## Cavia porcellus AAMDC (Uncharacterized protein)

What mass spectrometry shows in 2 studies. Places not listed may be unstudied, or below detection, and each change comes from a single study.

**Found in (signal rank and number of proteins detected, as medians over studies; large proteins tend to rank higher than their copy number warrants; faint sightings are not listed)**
* retina — #1500 of 6600 (1 study)
* choroid — #2100 of 6700 (1 study)
* sclera — #3000 of 6100 (1 study)

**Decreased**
* left ventricle free wall of guinea pig hearts | aortic constriction plus isoproterenol heart failure vs sham control | 1.3× (n=4)